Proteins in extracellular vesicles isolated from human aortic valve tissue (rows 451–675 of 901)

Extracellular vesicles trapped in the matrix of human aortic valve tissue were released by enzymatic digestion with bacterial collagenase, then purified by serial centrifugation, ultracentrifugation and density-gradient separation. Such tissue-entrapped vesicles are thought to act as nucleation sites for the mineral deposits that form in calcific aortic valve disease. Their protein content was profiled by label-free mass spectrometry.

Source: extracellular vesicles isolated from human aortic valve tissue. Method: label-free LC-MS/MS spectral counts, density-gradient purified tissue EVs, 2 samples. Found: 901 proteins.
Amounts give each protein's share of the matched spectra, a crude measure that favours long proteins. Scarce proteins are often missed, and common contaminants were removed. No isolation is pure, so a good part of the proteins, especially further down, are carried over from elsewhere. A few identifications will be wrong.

rank	symbol	share (%)	known location
451	RAB31	0.048	Golgi and early endosome
452	PLSCR4	0.048	cell membrane and nucleus
453	GNG5	0.048	cell membrane
454	DCN	0.048	secreted and extracellular space
455	STX12	0.048	endosome membrane and Golgi
456	ADD1	0.048	cytoplasm and cytoskeleton
457	CD63	0.048	cell membrane and lysosome
458	SERPINB1	0.048	secreted and cytoplasm
459	ERP44	0.048	endoplasmic reticulum
460	SERPINH1	0.048	endoplasmic reticulum
461	H2AC4/H2AC1	0.048	nucleus and chromosome
462	ACTR2	0.048	cytoplasm and cytoskeleton
463	APOC3	0.048	secreted
464	RAB8A	0.048	cell membrane and Golgi
465	TPD52L2	0.048	
466	STX8	0.048	membrane
467	SSPN	0.048	cell membrane and sarcolemma
468	CFH	0.048	secreted
469	VPS13C	0.047	mitochondrion and lipid droplet
470	GPNMB	0.047	cell membrane and melanosome membrane
471	DYNLRB1	0.047	cytoplasm and cytoskeleton
472	COMP	0.047	secreted and extracellular space
473	CFL2	0.047	nucleus and cytoplasm
474	C1S	0.047	secreted and cell surface
475	PHB1	0.047	mitochondrion and nucleus
476	PGAM1	0.047	
477	PSMA3	0.047	cytoplasm and nucleus
478	G6PD	0.047	cytoplasm and cytosol
479	DNAJC13	0.047	early endosome and early endosome membrane
480	ITGA3	0.047	cell membrane and cell projection
481	PSMA5	0.047	cytoplasm and nucleus
482	NSF	0.047	cytoplasm
483	ATP1B1	0.047	cell membrane and apical cell membrane
484	PAFAH1B1	0.047	cytoplasm and cytoskeleton
485	HADHA	0.045	mitochondrion
486	LSS	0.045	endoplasmic reticulum
487	HSD17B12	0.045	endoplasmic reticulum
488	NNMT	0.045	cytoplasm
489	PSMC3	0.045	cytoplasm and nucleus
490	AHCY	0.045	cytoplasm and melanosome
491	NCKAP1	0.045	cell membrane and cell projection
492	ASPH	0.045	endoplasmic reticulum and sarcoplasmic reticulum membrane
493	ITGA2	0.044	membrane
494	APPL2	0.044	early endosome membrane and nucleus
495	GCA	0.044	cytoplasm and cytoplasmic granule membrane
496	NCL	0.044	nucleus and nucleolus
497	CDC37	0.044	cytoplasm
498	HSPA12A	0.044	cytoplasm and nucleus
499	EPHX1	0.044	microsome membrane and endoplasmic reticulum
500	MDH2	0.044	mitochondrion
501	TUBB2A	0.044	cytoplasm and cytoskeleton
502	MME	0.042	cell membrane
503	RAC1	0.042	cell membrane and melanosome
504	MRC2	0.042	membrane
505	ATP6V1A	0.042	cytoplasm and cytosol
506	ITGAX	0.042	membrane
507	NOMO1	0.041	endoplasmic reticulum
508	RAB21	0.041	endoplasmic reticulum and Golgi
509	HLA-DQB1	0.041	cell membrane and endoplasmic reticulum
510	BLVRB	0.041	cytoplasm
511	AOX1	0.041	cytoplasm
512	KIRREL1	0.041	cell membrane
513	HLA-DRB1	0.041	cell membrane and endoplasmic reticulum
514	TGFBI	0.041	secreted and extracellular space
515	NCSTN	0.041	membrane and cytoplasmic vesicle membrane
516	ACE	0.041	cell membrane and cytoplasm
517	RAB8B	0.041	cell membrane and cytoplasmic vesicle
518	PCMT1	0.041	cytoplasm and cytosol
519	PLXDC2	0.041	membrane
520	NAGK	0.041	
521	CA2	0.041	cytoplasm and cell membrane
522	RFTN1	0.041	cell membrane and cytoplasm
523	CHP1	0.039	nucleus and cytoplasm
524	JAM3	0.039	cell membrane and cell junction
525	IGSF8	0.039	cell membrane
526	PSMB1	0.039	cytoplasm and nucleus
527	MLEC	0.039	endoplasmic reticulum
528	CYBRD1	0.039	cell membrane and apical cell membrane
529	TXN	0.039	nucleus and cytoplasm
530	PGD	0.039	cytoplasm
531	ANTXR2	0.039	cell membrane and endoplasmic reticulum
532	TPM4	0.039	cytoplasm and cytoskeleton
533	PROS1	0.039	secreted
534	NAPG	0.039	membrane and Golgi
535	CAPNS1	0.039	cytoplasm and cell membrane
536	SYPL1	0.039	cytoplasmic vesicle membrane and melanosome
537	RPL4	0.039	cytoplasm
538	FBLN2	0.039	secreted and extracellular space
539	C8A	0.039	secreted and target cell membrane
540	SNAP29	0.039	cytoplasm and Golgi
541	H6PD	0.039	endoplasmic reticulum
542	CRLF1	0.039	secreted
543	LAMTOR2	0.039	late endosome membrane and lysosome
544	VPS26A	0.039	cytoplasm and endosome membrane
545	PTK7	0.039	membrane and cell junction
546	NECTIN2	0.039	cell membrane
547	ATP2A2	0.039	endoplasmic reticulum and sarcoplasmic reticulum membrane
548	RPS2	0.039	cytoplasm and nucleus
549	SOD2	0.039	mitochondrion
550	COL14A1	0.039	secreted and extracellular space
551	QSOX1	0.039	Golgi and secreted
552	TXNRD1	0.039	cytoplasm and nucleus
553	PSMA6	0.038	cytoplasm and nucleus
554	NHERF1	0.038	cytoplasm and apical cell membrane
555	PRKAR1A	0.038	cell membrane
556	STX2	0.038	membrane
557	ERAP1	0.038	endoplasmic reticulum
558	SEC22B	0.038	endoplasmic reticulum and Golgi
559	RPSA	0.038	cell membrane and cytoplasm
560	GSTM2	0.038	cytoplasm
561	WARS1	0.038	cytoplasm
562	EZR	0.038	apical cell membrane and cell projection
563	TPP2	0.038	cytoplasm and nucleus
564	PYGL	0.038	cytoplasm and cytosol
565	ACTR1A	0.038	cytoplasm and cytoskeleton
566	DAAM1	0.038	cytoplasm and cytoskeleton
567	FASN	0.038	cytoplasm and melanosome
568	TPM1	0.038	cytoplasm and cytoskeleton
569	RAB34	0.038	cytoplasm and Golgi
570	PSAP	0.038	lysosome and secreted
571	PSMC2	0.038	cytoplasm
572	TALDO1	0.038	nucleus and cytoplasm
573	TMT1A	0.038	lipid droplet and endoplasmic reticulum
574	SLC25A5	0.038	mitochondrion and membrane
575	CD34	0.038	membrane
576	GFAP	0.036	cytoplasm
577	CKM	0.036	cytoplasm
578	ASS1	0.036	cytoplasm and cytosol
579	GSS	0.036	
580	SEPTIN9	0.036	cytoplasm and cytoskeleton
581	GLG1	0.036	Golgi and cytoplasm
582	HNRNPK	0.036	cytoplasm and nucleus
583	CTSG	0.035	cell membrane and cytoplasmic granule
584	NRP1	0.035	secreted and mitochondrion
585	TNC	0.035	secreted and extracellular space
586	GYPA	0.035	cell membrane
587	TMEM119	0.035	cell membrane and cytoplasm
588	LCN2	0.035	secreted and cytoplasmic granule lumen
589	ADGRE5	0.035	cell membrane and secreted
590	CPB2	0.034	secreted
591	PLOD1	0.034	rough endoplasmic reticulum membrane
592	H3-3A	0.034	nucleus and chromosome
593	MPP1	0.034	cell membrane and cell projection
594	TMED4	0.034	endoplasmic reticulum
595	GYPC	0.034	cell membrane
596	GNG7	0.034	cell membrane
597	LGALS3	0.034	cytoplasm and nucleus
598	AHSG	0.034	secreted
599	SSR4	0.034	endoplasmic reticulum
600	PPP3R1	0.034	cytoplasm and cytosol
601	ENPP1	0.034	cell membrane and basolateral cell membrane
602	DYSF	0.034	cell membrane and sarcolemma
603	PCBP1	0.034	nucleus and cytoplasm
604	CRTAC1	0.034	secreted and extracellular space
605	PLG	0.034	secreted
606	NCEH1	0.032	cell membrane and microsome
607	DHRS7	0.032	endoplasmic reticulum
608	DPP4	0.032	secreted and cell membrane
609	MAP1B	0.032	cytoplasm and cytoskeleton
610	IGF2R	0.032	Golgi and endosome membrane
611	DSTN	0.032	
612	BCAM	0.032	cell membrane
613	PTPRA	0.032	cell membrane and cell junction
614	GGT1	0.032	cell membrane
615	FHL1	0.032	cytoplasm and nucleus
616	CD36	0.032	cell membrane and membrane raft
617	NDRG1	0.032	cytoplasm and cytosol
618	ADIPOQ	0.032	secreted
619	GNA13	0.032	cell membrane and melanosome
620	ZMPSTE24	0.032	endoplasmic reticulum and nucleus
621	PDCD6	0.032	endoplasmic reticulum and cytoplasmic vesicle
622	CUTA	0.032	
623	HPX	0.032	secreted
624	LAMTOR1	0.032	lysosome and late endosome membrane
625	HLA-DPA1	0.032	cell membrane and endoplasmic reticulum
626	AKR1C3	0.032	cytoplasm
627	ARPC3	0.032	cytoplasm and cytoskeleton
628	UBE2N	0.032	nucleus and cytoplasm
629	PFDN2	0.032	nucleus and cytoplasm
630	S100A16	0.032	nucleus and nucleolus
631	DAD1	0.032	endoplasmic reticulum
632	DYNC1I2	0.032	cytoplasm and cytoskeleton
633	SPCS2	0.032	endoplasmic reticulum
634	GNG2	0.032	cell membrane
635	ADAM10	0.032	cell membrane and Golgi
636	WASF2	0.032	cytoplasm and cytoskeleton
637	TMX3	0.032	endoplasmic reticulum
638	CTNND1	0.032	cell junction and adherens junction
639	GFPT1	0.032	
640	GLO1	0.032	
641	ADAM17	0.032	cell membrane
642	EPHA2	0.032	cell membrane and cell projection
643	NIBAN2	0.032	cytoplasm and cytosol
644	TMED7	0.032	endoplasmic reticulum and Golgi
645	RAN	0.032	nucleus and cytoplasm
646	LMNA	0.032	nucleus and nucleoplasm
647	IGFALS	0.032	secreted and extracellular space
648	HRG	0.032	secreted
649	ARHGAP1	0.032	cytoplasm
650	CD58	0.032	cell membrane
651	PTMA	0.032	nucleus
652	PGLS	0.032	cytoplasm
653	TMX1	0.032	endoplasmic reticulum and mitochondrion
654	SERPINA10	0.032	secreted
655	CCT4	0.032	cytoplasm and melanosome
656	LMAN1	0.032	endoplasmic reticulum and Golgi
657	SSR1	0.032	endoplasmic reticulum
658	AGT	0.032	secreted
659	SNTB1	0.032	cell membrane and sarcolemma
660	S100A13	0.032	cytoplasm and secreted
661	CTTN	0.031	cytoplasm and cytoskeleton
662	LSAMP	0.031	cell membrane
663	SRPX	0.031	cell surface
664	TOM1	0.031	cytoplasm and endosome membrane
665	BTN3A3	0.031	cell membrane
666	INF2	0.031	cytoplasm and perinuclear region
667	RPS8	0.031	cytoplasm and membrane
668	COPA	0.031	cytoplasm and Golgi
669	RCN3	0.031	endoplasmic reticulum
670	PCOLCE2	0.031	secreted
671	APEH	0.031	cytoplasm
672	PPP1CB	0.031	cytoplasm and nucleus
673	DDAH1	0.031	
674	PIP4K2A	0.031	cell membrane and nucleus
675	ATP11C	0.031	cell membrane and endoplasmic reticulum